Abca12 (Glucosylceramide transporter ABCA12), Mus musculus

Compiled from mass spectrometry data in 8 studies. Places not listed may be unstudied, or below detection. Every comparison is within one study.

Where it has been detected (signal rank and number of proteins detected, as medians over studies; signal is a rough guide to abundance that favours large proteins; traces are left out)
- large intestine; #1700 of 7300 (1 study)
- saliva; #1400 of 2700 (1 study)
- stomach; #3200 of 7700 (3 studies, 650 to 5100)
- paw skin; #3000 of 6900 (2 studies, 3000 to 3100)

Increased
- wild-type Citrobacter rodentium infection vs uninfected — intestinal epithelial cells isolated from the colon of mice — 2-fold (n=2)
- imiquimod with vehicle gel vs vehicle gel only — back skin of adult mice — 3.2-fold (n=6)